**PE O-16:1_18:2**

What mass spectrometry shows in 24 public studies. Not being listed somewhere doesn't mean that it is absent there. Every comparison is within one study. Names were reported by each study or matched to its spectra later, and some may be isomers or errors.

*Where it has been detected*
* MIA PaCa-2 cells (Homo sapiens) | 3 studies
* liver (Mus musculus) | 3 studies
* blood plasma (Homo sapiens) | 2 studies
* heart (Mus musculus) | 2 studies
* skeletal muscle (Danio rerio) | 1 study
* tongue (Homo sapiens) | 1 study
* A375 cells (Homo sapiens) | 1 study
* A549 cells (Homo sapiens) | 1 study
* A549 cells (Homo sapiens with Rickettsia parkeri) | 1 study
* PANC-1 cells (Homo sapiens) | 1 study
* blood (Homo sapiens) | 1 study
* RCC4 cells (Homo sapiens) | 1 study
* adrenal gland (Mus musculus) | 1 study
* brown adipose tissue (Mus musculus) | 1 study
* ear skin (Mus musculus) | 1 study
* eye (Mus musculus) | 1 study
* kidney (Mus musculus) | 1 study
* skeletal muscle (Mus musculus) | 1 study
* small intestine (Mus musculus) | 1 study
* testis (Mus musculus) | 1 study
* white adipose tissue (Mus musculus) | 1 study
* lung (Mus musculus) | 1 study
* lung (Mus musculus with Mycobacterium tuberculosis) | 1 study
* adipose tissue (Mus musculus) | 1 study
* bone marrow myeloid cells (Mus musculus) | 1 study
* CD8+ T cells (Mus musculus) | 1 study
* gastrocnemius muscle (Rattus norvegicus) | 1 study
* heart (Rattus norvegicus) | 1 study
* kidney (Rattus norvegicus) | 1 study
* lung (Rattus norvegicus) | 1 study
* brown adipose tissue (Rattus norvegicus) | 1 study
* white adipose tissue (Rattus norvegicus) | 1 study
* blood plasma (Rattus norvegicus) | 1 study

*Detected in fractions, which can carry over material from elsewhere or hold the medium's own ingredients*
* skeletal muscle, mitochondria (Mus musculus) | 1 study

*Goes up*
* brown adipose tissue of 8-10 week old male C57BL/6J mice | Fads2 knockout vs wild type | 2.9-fold (n=3)
* activated OT-I CD8+ T cells from mice expanded in culture | phosphoethanolamine (1 day) vs control medium | 5.2-fold (n=5)
* activated OT-I CD8+ T cells from mice expanded in culture | phosphoethanolamine (3 days) vs control medium | 7.6-fold (n=5)
* activated OT-I CD8+ T cells from mice expanded in culture | phosphoethanolamine (5 days) vs control medium | 7.2-fold (n=5)
* ear skin of 8-10 week old male C57BL/6J mice | Fads2 knockout vs wild type | 2-fold (n=3)
* eye of 8-10 week old male C57BL/6J mice | Fads2 knockout vs wild type | 4.4-fold (n=3)
* kidney of 8-10 week old male C57BL/6J mice | Fads2 knockout vs wild type | 2.6-fold (n=3)
* liver of 8-10 week old male C57BL/6J mice | Fads2 knockout vs wild type | 3.9-fold (n=3)
* testis of 8-10 week old male C57BL/6J mice | Fads2 knockout vs wild type | 7.9-fold (n=3)

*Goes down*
* plasma of female mice with experimental autoimmune encephalomyelitis | lauric acid-rich diet vs normal chow, both with vehicle | 2.9-fold (n=9)
* human MiaPaCa2 pancreatic cancer cells | gemcitabine-resistant vs control | 1.8-fold (n=3)